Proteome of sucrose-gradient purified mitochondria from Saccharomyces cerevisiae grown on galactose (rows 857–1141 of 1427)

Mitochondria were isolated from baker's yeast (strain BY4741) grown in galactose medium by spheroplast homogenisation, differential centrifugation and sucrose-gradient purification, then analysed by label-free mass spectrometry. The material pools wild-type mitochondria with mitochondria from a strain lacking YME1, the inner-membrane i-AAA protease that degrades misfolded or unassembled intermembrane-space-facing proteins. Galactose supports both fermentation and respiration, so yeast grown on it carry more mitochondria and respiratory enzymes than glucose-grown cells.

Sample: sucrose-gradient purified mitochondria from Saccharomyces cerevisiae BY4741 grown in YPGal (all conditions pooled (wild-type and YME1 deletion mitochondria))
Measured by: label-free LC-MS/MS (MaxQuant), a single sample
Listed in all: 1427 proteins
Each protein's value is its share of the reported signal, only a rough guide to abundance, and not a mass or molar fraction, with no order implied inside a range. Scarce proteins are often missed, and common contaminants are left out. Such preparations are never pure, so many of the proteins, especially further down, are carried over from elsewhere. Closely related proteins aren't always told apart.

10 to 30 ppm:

| Gene | Description | Known location |
| --- | --- | --- |
| ADY2 | Accumulation of dyads protein 2 | cell membrane and vacuole |
| ALG2 | Alpha-1,3/1,6-mannosyltransferase ALG2 | endoplasmic reticulum |
| ALG9 | Alpha-1,2-mannosyltransferase ALG9 | endoplasmic reticulum |
| ARC35 | Actin-related protein 2/3 complex subunit 2 | cytoplasm and cytoskeleton |
| ARO1 | Pentafunctional AROM polypeptide | cytoplasm |
| CAF4 | CCR4-associated factor 4 | mitochondrion |
| CAM1 | Elongation factor 1-gamma 1 | cytoplasm and nucleus |
| CBS1 | Cytochrome b translational activator protein CBS1, mitochondrial | mitochondrion |
| CBT1 | Cytochrome b termination protein 1 | mitochondrion |
| CCA1 | CCA tRNA nucleotidyltransferase, mitochondrial | mitochondrion and cytoplasm |
| CDC10 | Cell division control protein 10 | membrane and bud neck |
| CRC1 | Mitochondrial carnitine carrier | mitochondrion |
| CYC7 | Cytochrome c isoform 2 | mitochondrion |
| DHH1 | ATP-dependent RNA helicase DHH1 | cytoplasm and p-body |
| EAT1 | Ethanol acetyltransferase 1 | mitochondrion |
| ECM18 | Protein ECM18 | mitochondrion |
| ENB1 | Siderophore iron transporter ENB1 | endosome membrane |
| ENO1 | Enolase 1 | cytoplasm |
| ERO1 | Endoplasmic oxidoreductin-1 | endoplasmic reticulum |
| ERV14 | ER-derived vesicles protein ERV14 | endoplasmic reticulum and Golgi |
| ERV29 | ER-derived vesicles protein ERV29 | endoplasmic reticulum |
| ERV46 | ER-derived vesicles protein ERV46 | endoplasmic reticulum and Golgi |
| EXO5 | Exonuclease V, mitochondrial | mitochondrion |
| FAS1 | Fatty acid synthase subunit beta |  |
| FET3 | Iron transport multicopper oxidase FET3 | cell membrane |
| FMP16 | Protein FMP16, mitochondrial | mitochondrion |
| FMP45 | SUR7 family protein FMP45 | cell membrane |
| FRA1 | Putative Xaa-Pro aminopeptidase FRA1 | cytoplasm |
| FTR1 | Plasma membrane iron permease | membrane |
| GET1 | Golgi to ER traffic protein 1 | endoplasmic reticulum and Golgi |
| GRE3 | NADPH-dependent aldose reductase GRE3 | cytoplasm and nucleus |
| GTF1 | Glutamyl-tRNA(Gln) amidotransferase subunit F, mitochondrial | mitochondrion |
| GYP8 | GTPase-activating protein GYP8 |  |
| HMI1 | ATP-dependent DNA helicase HMI1, mitochondrial | mitochondrion |
| HTZ1 | Histone H2A.Z | nucleus and chromosome |
| MCM3 | DNA replication licensing factor MCM3 | nucleus |
| MIM1 | Mitochondrial import protein 1 | mitochondrion |
| MRX5 | MIOREX complex component 5 | mitochondrion |
| MRX8 | MIOREX complex component 8 | mitochondrion |
| NIC96 | Nucleoporin NIC96 | nucleus and nuclear pore complex |
| NNR2 | ATP-dependent (S)-NAD(P)H-hydrate dehydratase | cytoplasm |
| OST5 | Dolichyl-diphosphooligosaccharide--protein glycosyltransferase subunit OST5 | endoplasmic reticulum |
| PAB1 | Polyadenylate-binding protein, cytoplasmic and nuclear | cytoplasm and nucleus |
| PDR16 | Phosphatidylinositol transfer protein PDR16 | lipid droplet and microsome membrane |
| PHO8 | Repressible alkaline phosphatase | vacuole and cytoplasm |
| POM152 | Nucleoporin POM152 | nucleus and nuclear pore complex |
| PTC6 | [Pyruvate dehydrogenase [acetyl-transferring]]-phosphatase 2, mitochondrial | mitochondrion |
| ROT2 | Glucosidase 2 subunit alpha | endoplasmic reticulum |
| RPL17A | Large ribosomal subunit protein uL22A | cytoplasm |
| RPL22A/RPL22B | Large ribosomal subunit protein eL22A | cytoplasm |
| RPL34B/RPL34A | Large ribosomal subunit protein eL34B | cytoplasm |
| RPL6B | Large ribosomal subunit protein eL6B | cytoplasm |
| RPL8A | Large ribosomal subunit protein eL8A | cytoplasm |
| RPS1A | Small ribosomal subunit protein eS1A | cytoplasm |
| RPS27A/RPS27B | Small ribosomal subunit protein eS27A | cytoplasm |
| RPS28A | Small ribosomal subunit protein eS28A | cytoplasm |
| RRG1 | Required for respiratory growth protein 1, mitochondrial | mitochondrion |
| SCP160 | Protein SCP160 | endoplasmic reticulum and nucleus |
| SEC14 | SEC14 cytosolic factor | Golgi and cytoplasm |
| SEC18 | Vesicular-fusion protein SEC18 | cytoplasm |
| SEC24 | Protein transport protein SEC24 | cytoplasm and cytoplasmic vesicle |
| SEC72 | Translocation protein SEC72 | cytoplasm |
| SHR3 | Secretory component protein SHR3 | endoplasmic reticulum |
| SLM1 | Phosphatidylinositol 4,5-bisphosphate-binding protein SLM1 | cell membrane |
| SNL1 | HSP70 co-chaperone SNL1 | endoplasmic reticulum and nucleus |
| STE4 | Guanine nucleotide-binding protein subunit beta |  |
| TDH1 | Glyceraldehyde-3-phosphate dehydrogenase 1 | cytoplasm |
| TKL1 | Transketolase 1 |  |
| TMA19 | Translationally-controlled tumor protein homolog | cytoplasm and cytoskeleton |
| TPC1 | Mitochondrial thiamine pyrophosphate carrier 1 | mitochondrion |
| TPS1 | Alpha,alpha-trehalose-phosphate synthase [UDP-forming] 56 kDa subunit | cytoplasm |
| UPS3 | Protein UPS3, mitochondrial | mitochondrion |
| URA1 | Dihydroorotate dehydrogenase (fumarate) | cytoplasm |
| URA2 | Multifunctional protein URA2 | cytoplasm |
| VMA5 | V-type proton ATPase subunit C | vacuole |
| VMA8 | V-type proton ATPase subunit D | vacuole |
| VPS21 | Vacuolar protein sorting-associated protein 21 | endosome membrane and mitochondrion |
| YBL029C-A | UPF0768 protein YBL029C-A | cell membrane |
| YBT1 | ATP-dependent bile acid permease | vacuole |
| YCP4 | Flavoprotein-like protein YCP4 | cytoplasm and membrane raft |
| YDR115W | Large ribosomal subunit protein bL34m | mitochondrion |
| YDR476C | Uncharacterized protein YDR476C | endoplasmic reticulum |
| YET3 | Endoplasmic reticulum transmembrane protein 3 | endoplasmic reticulum |
| YIA6 | Mitochondrial nicotinamide adenine dinucleotide transporter 1 | mitochondrion |
| YKL018C-A | Uncharacterized protein YKL018C-A | cytoplasm |
| YLR118C | Acyl-protein thioesterase 1 | cytoplasm and nucleus |
| YMR130W | Uncharacterized protein YMR130W |  |
| YMR209C | Uncharacterized protein YMR209C | membrane |
| YNK1 | Nucleoside diphosphate kinase | cytoplasm and mitochondrion |
| YOR1 | Oligomycin resistance ATP-dependent permease YOR1 | cell membrane |
| YPK9 | Vacuolar cation-transporting ATPase YPK9 | vacuole |
| YPL225W | Protein PBDC1 homolog | cytoplasm |
| YPP1 | Cargo-transport protein YPP1 | cytoplasmic granule and cell membrane |
| YRO2 | Protein YRO2 | membrane |
| YSA1 | ADP-ribose pyrophosphatase |  |
| ZRC1 | Vacuolar zinc transporter ZRC1 | vacuole |

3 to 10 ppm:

| Gene | Protein | Known location |
| --- | --- | --- |
| ABP1 | Actin-binding protein | cytoplasm and cytoskeleton |
| ACS2 | Acetyl-coenzyme A synthetase 2 | cytoplasm and nucleus |
| ADP1 | Probable ATP-dependent permease | endoplasmic reticulum |
| AHA1 | Hsp90 co-chaperone AHA1 | cytoplasm |
| ALD6 | Magnesium-activated aldehyde dehydrogenase, cytosolic | cytoplasm |
| ALE1 | Lysophospholipid acyltransferase | endoplasmic reticulum |
| ALG1 | Chitobiosyldiphosphodolichol beta-mannosyltransferase | endoplasmic reticulum |
| ALG12 | Dol-P-Man:Man(7)GlcNAc(2)-PP-Dol alpha-1,6-mannosyltransferase | endoplasmic reticulum |
| ALG5 | Dolichyl-phosphate beta-glucosyltransferase | endoplasmic reticulum |
| APL1 | AP-2 complex subunit beta | cell membrane and membrane |
| APN1 | Apurinic-apyrimidinic endonuclease 1 | nucleus |
| ARB1 | ABC transporter ATP-binding protein ARB1 | cytoplasm and nucleus |
| ARC1 | tRNA-aminoacylation cofactor ARC1 | cytoplasm |
| ARC19 | Actin-related protein 2/3 complex subunit 4 | cytoplasm and cytoskeleton |
| ARF3 | ADP-ribosylation factor 3 | Golgi |
| ARO4 | Phospho-2-dehydro-3-deoxyheptonate aldolase, tyrosine-inhibited |  |
| ARP2 | Actin-related protein 2 | cytoplasm and cytoskeleton |
| AST1 | Protein AST1 | cell membrane and membrane raft |
| ATP22 | Mitochondrial translation factor ATP22 | mitochondrion |
| BCY1 | cAMP-dependent protein kinase regulatory subunit | cytoplasm and nucleus |
| BEM2 | GTPase-activating protein BEM2/IPL2 |  |
| BMH1 | Protein BMH1 |  |
| BUD2 | Inhibitory regulator protein BUD2/CLA2 |  |
| CDC3 | Cell division control protein 3 | membrane and bud neck |
| CDC33 | Eukaryotic translation initiation factor 4E | cytoplasm and nucleus |
| CDC48 | Cell division control protein 48 | microsome and endoplasmic reticulum |
| CDS1 | Phosphatidate cytidylyltransferase | endoplasmic reticulum and cytoplasmic vesicle |
| COF1 | Cofilin | cytoplasm and cytoskeleton |
| COP1 | Coatomer subunit alpha | cytoplasm and Golgi |
| CPS1 | Carboxypeptidase S | vacuole |
| CRD1 | Cardiolipin synthase (CMP-forming) | mitochondrion |
| CSR1 | Phosphatidylinositol transfer protein CSR1 | cytoplasm and microsome |
| CYS4 | Cystathionine beta-synthase |  |
| DAP2 | Dipeptidyl aminopeptidase B | vacuole |
| DBP5 | ATP-dependent RNA helicase DBP5 | cytoplasm and nucleus |
| DEG1 | tRNA pseudouridine(38/39) synthase | nucleus |
| DPS1 | Aspartate--tRNA ligase, cytoplasmic | cytoplasm |
| DTD1 | D-aminoacyl-tRNA deacylase | cytoplasm |
| ECM19 | Protein ECM19 | mitochondrion |
| EDE1 | EH domain-containing and endocytosis protein 1 | cytoplasm |
| ELO1 | Fatty acid elongase 1 | endoplasmic reticulum |
| ELO3 | Fatty acid elongase 3 | endoplasmic reticulum |
| EMP47 | Protein EMP47 | Golgi and endoplasmic reticulum |
| ENT3 | Epsin-3 | cytoplasm and Golgi |
| ERG1 | Squalene epoxidase ERG1 | microsome membrane and endoplasmic reticulum |
| ERG28 | Ergosterol biosynthetic protein 28 | endoplasmic reticulum |
| ERG3 | Delta(7)-sterol 5(6)-desaturase ERG3 | endoplasmic reticulum |
| ERP2/ERP4 | Protein ERP2 | endoplasmic reticulum |
| EUG1 | Protein disulfide-isomerase EUG1 | endoplasmic reticulum |
| FAS2 | Fatty acid synthase subunit alpha |  |
| FET5 | Iron transport multicopper oxidase FET5 | cell membrane |
| FLX1 | Mitochondrial FAD carrier protein FLX1 | mitochondrion |
| FMP27 | Protein FMP27, mitochondrial | cell membrane and endoplasmic reticulum |
| FOL3 | Dihydrofolate synthetase | cytoplasm |
| FPR2 | Peptidyl-prolyl cis-trans isomerase FPR2 | endoplasmic reticulum |
| FUN12 | Eukaryotic translation initiation factor 5B | cytoplasm |
| FUR1 | Uracil phosphoribosyltransferase |  |
| GAA1 | GPI transamidase component GAA1 | endoplasmic reticulum |
| GCN1 | eIF-2-alpha kinase activator GCN1 | cytoplasm |
| GET2 | Golgi to ER traffic protein 2 | endoplasmic reticulum and Golgi |
| GFA1 | Glutamine--fructose-6-phosphate aminotransferase [isomerizing] |  |
| GLC7 | Serine/threonine-protein phosphatase PP1-2 | cytoplasm and nucleus |
| GNP1 | High-affinity glutamine permease | mitochondrion |
| GPH1 | Glycogen phosphorylase | cytoplasm and cytosol |
| GPI12 | N-acetylglucosaminyl-phosphatidylinositol de-N-acetylase | endoplasmic reticulum |
| GSC2 | 1,3-beta-glucan synthase component GSC2 | membrane |
| GUA1 | GMP synthase [glutamine-hydrolyzing] | cytoplasm and cytosol |
| HMG1 | 3-hydroxy-3-methylglutaryl-coenzyme A reductase 1 | endoplasmic reticulum and nucleus |
| HTD2 | Hydroxyacyl-thioester dehydratase type 2, mitochondrial | mitochondrion |
| ICL2 | Mitochondrial 2-methylisocitrate lyase ICL2 | mitochondrion |
| ICT1 | 1-acylglycerol-3-phosphate O-acyltransferase ICT1 |  |
| IRA2 | Inhibitory regulator protein IRA2 | cytoplasm |
| ISA1 | Iron-sulfur assembly protein 1 | mitochondrion |
| ISC1 | Inositol phosphosphingolipids phospholipase C | endoplasmic reticulum and mitochondrion |
| JEN1 | Carboxylic acid transporter protein homolog | membrane |
| KRE5 | Killer toxin-resistance protein 5 | endoplasmic reticulum |
| KRE6 | Beta-glucan synthesis-associated protein KRE6 | Golgi |
| LCB3/YSR3 | Dihydrosphingosine 1-phosphate phosphatase LCB3 | endoplasmic reticulum |
| LCL3 | Probable endonuclease LCL3 | mitochondrion and membrane |
| LDH1 | Lipid droplet hydrolase 1 | lipid droplet |
| LEM3 | Phospholipid-transporting ATPase accessory subunit LEM3 | cell membrane |
| LHS1 | Heat shock protein 70 homolog LHS1 | endoplasmic reticulum |
| LYS1 | Saccharopine dehydrogenase [NAD(+), L-lysine-forming] | peroxisome |
| MBF1 | Multiprotein-bridging factor 1 | cytoplasm and nucleus |
| MCD4 | GPI ethanolamine phosphate transferase 1 | endoplasmic reticulum and Golgi |
| MCP1 | Mitochondrial adapter protein MCP1 | mitochondrion |
| MDM12 | Mitochondrial distribution and morphology protein 12 | mitochondrion and endoplasmic reticulum |
| MDM34 | Mitochondrial distribution and morphology protein 34 | mitochondrion |
| MFM1 | Mitochondrial inner membrane magnesium transporter MFM1 | mitochondrion |
| MMR1 | Mitochondrial MYO2 receptor-related protein 1 | bud tip and bud neck |
| MNN11 | Probable alpha-1,6-mannosyltransferase MNN11 | Golgi |
| MNN9 | Mannan polymerase complexes subunit MNN9 | endoplasmic reticulum and Golgi |
| MNS1 | Endoplasmic reticulum mannosyl-oligosaccharide 1,2-alpha-mannosidase | endoplasmic reticulum |
| MPD2 | Protein disulfide isomerase MPD2 | endoplasmic reticulum |
| MRM2 | rRNA methyltransferase 2, mitochondrial | mitochondrion |
| MRS2 | Magnesium transporter MRS2, mitochondrial | mitochondrion |
| MRX6 | MIOREX complex component 6 | mitochondrion |
| MRX7 | MIOREX complex component 7 | mitochondrion |
| MTQ1 | Mitochondrial MRF1 N(5)-glutamine methyltransferase MTQ1 | mitochondrion |
| MYO3 | Myosin-3 | cytoplasm and cytoskeleton |
| MYO5 | Myosin-5 | cytoplasm and cytoskeleton |
| NOP1 | rRNA 2'-O-methyltransferase fibrillarin | nucleus and nucleolus |
| NTA1 | Protein N-terminal amidase |  |
| NTE1 | Lysophospholipase NTE1 | endoplasmic reticulum and lipid droplet |
| NUP145 | Nucleoporin NUP145 | nucleus and nuclear pore complex |
| NUP170 | Nucleoporin NUP170 | nucleus and nuclear pore complex |
| OLI1 | ATP synthase subunit 9, mitochondrial | mitochondrion |
| ORM2/ORM1 | Protein ORM2 | endoplasmic reticulum |
| OSH7 | Oxysterol-binding protein homolog 7 | cytoplasm and cell membrane |
| PAA1 | Polyamine N-acetyltransferase 1 | cytoplasm |
| PAD1 | Flavin prenyltransferase PAD1, mitochondrial | mitochondrion |
| PBP1 | PAB1-binding protein 1 | cytoplasm and nucleus |
| PET111 | Protein PET111, mitochondrial | mitochondrion |
| PET130 | Protein PET130 | mitochondrion |
| PET191 | Mitochondrial protein PET191 | mitochondrion |
| PEX11 | Peroxisomal membrane protein PMP27 | peroxisome |
| PFF1 | Vacuolar membrane protease | vacuole |
| PFK1 | ATP-dependent 6-phosphofructokinase subunit alpha | cytoplasm and mitochondrion |
| PFK2 | ATP-dependent 6-phosphofructokinase subunit beta | cytoplasm and mitochondrion |
| PGA3 | Plasma membrane-associated coenzyme Q6 reductase PGA3 | cell membrane and endoplasmic reticulum |
| PMR1 | Calcium-transporting ATPase 1 | Golgi |
| PMT6 | Dolichyl-phosphate-mannose--protein mannosyltransferase 6 | endoplasmic reticulum |
| PNC1 | Nicotinamidase | cytoplasm and nucleus |
| PNS1 | Protein PNS1 | cell membrane |
| PRB1 | Cerevisin | vacuole |
| PSG1 | PMA1 stabilization in the Golgi protein 1 | Golgi and cytoplasmic vesicle |
| PUS2 | tRNA pseudouridine(27/28) synthase | mitochondrion |
| PUS4 | tRNA pseudouridine synthase 4 | nucleus and mitochondrion |
| RAS2 | Ras-like protein 2 | cell membrane |
| RER1 | Protein RER1 | Golgi |
| RNR2 | Ribonucleoside-diphosphate reductase small chain 1 | nucleus |
| RPG1 | Eukaryotic translation initiation factor 3 subunit A | cytoplasm |
| RPL16A | Large ribosomal subunit protein uL13A | cytoplasm |
| RPL21A | Large ribosomal subunit protein eL21A | cytoplasm |
| RPL24B | Large ribosomal subunit protein eL24B | cytoplasm |
| RPL33A | Large ribosomal subunit protein eL33A | cytoplasm |
| RPL38 | Large ribosomal subunit protein eL38 | cytoplasm |
| RPL4A | Large ribosomal subunit protein uL4A | cytoplasm and nucleus |
| RPL6A | Large ribosomal subunit protein eL6A | cytoplasm |
| RPL9A | Large ribosomal subunit protein uL6A | cytoplasm |
| RPS21A/RPS21B | Small ribosomal subunit protein eS21A | cytoplasm |
| RPS7B | Small ribosomal subunit protein eS7B | cytoplasm and nucleus |
| RRG8 | Required for respiratory growth protein 8, mitochondrial | mitochondrion |
| RRG9 | Required for respiratory growth protein 9, mitochondrial | mitochondrion |
| RVS161 | Reduced viability upon starvation protein 161 | cytoplasm and cytoskeleton |
| SDH8 | Succinate dehydrogenase assembly factor 4, mitochondrial | mitochondrion |
| SEC21 | Coatomer subunit gamma | cytoplasm and Golgi |
| SEC26 | Coatomer subunit beta | cytoplasm and Golgi |
| SEC27 | Coatomer subunit beta' | cytoplasm and Golgi |
| SEC66 | Translocation protein SEC66 | endoplasmic reticulum |
| SPC1 | Signal peptidase complex subunit 1 | endoplasmic reticulum |
| SRM1 | Guanine nucleotide exchange factor SRM1 | nucleus |
| SRP102 | Signal recognition particle receptor subunit beta | endoplasmic reticulum |
| SSA2 | Heat shock protein SSA2 | cytoplasm and secreted |
| SSM4 | ERAD-associated E3 ubiquitin-protein ligase DOA10 | endoplasmic reticulum and nucleus |
| SUA5 | Threonylcarbamoyl-AMP synthase | cytoplasm and nucleus |
| SUP35 | Eukaryotic peptide chain release factor GTP-binding subunit | cytoplasm |
| SUP45 | Eukaryotic peptide chain release factor subunit 1 | cytoplasm |
| SYM1 | Protein SYM1 | mitochondrion |
| TIM13 | Mitochondrial import inner membrane translocase subunit TIM13 | mitochondrion |
| TOR2 | Serine/threonine-protein kinase TOR2 | cell membrane and vacuole |
| TPO3 | Polyamine transporter 3 | cell membrane |
| TPS2 | Trehalose-phosphatase | cytoplasm |
| TRM1 | tRNA (guanine(26)-N(2))-dimethyltransferase, mitochondrial | mitochondrion and nucleus |
| TRM5 | tRNA (guanine(37)-N(1))-methyltransferase | mitochondrion and nucleus |
| TRP5 | Tryptophan synthase |  |
| TRR2 | Thioredoxin reductase 2, mitochondrial | mitochondrion |
| TRX1/TRX2 | Thioredoxin-1 | nucleus and cytoplasm |
| TSC13 | Very-long-chain enoyl-CoA reductase | endoplasmic reticulum |
| YCG1 | Condensin complex subunit 3 | nucleus and cytoplasm |
| YCK2 | Casein kinase I homolog 2 | cell membrane |
| YDR341C | Arginine--tRNA ligase, cytoplasmic | cytoplasm and cytosol |
| YDR514C | Uncharacterized protein YDR514C | nucleus and mitochondrion |
| YEA6 | Mitochondrial nicotinamide adenine dinucleotide transporter 2 | mitochondrion |
| YER170W | ADK2 SGDID:S000000972, Chr V from 525974-526651, Genome Release 64-3-1, Verified ORF, Mitochondrial adenylate kinase |  |
| YGL082W | Uncharacterized protein YGL082W | cytoplasm and nucleus |
| YHR045W | Putative uncharacterized protein YHR045W | membrane |
| YIL108W | Putative zinc metalloproteinase YIL108W | cytoplasm |
| YIP3 | Prenylated Rab acceptor 1 | Golgi and peroxisome |
| YJR124C | Uncharacterized membrane protein YJR124C | membrane |
| YKT6 | Synaptobrevin homolog YKT6 | cell membrane |
| YMR315W | Uncharacterized protein YMR315W |  |
| YNL115C | Uncharacterized vacuolar membrane protein YNL115C | vacuole |
| YNL194C | Uncharacterized plasma membrane protein YNL194C | cell membrane |
| YPR043W | RPL43A SGDID:S000006247, Chr XVI from 654166-654167,654571-654847, Genome Release 64-3-1, Verified ORF, Ribosomal 60S subunit protein L43A |  |
| YPR132W |  |  |
| YPT31 | GTP-binding protein YPT31/YPT8 | Golgi |
| YPT52 | GTP-binding protein YPT52 | cell membrane and endoplasmic reticulum |
| YPT6 | GTP-binding protein YPT6 | cell membrane |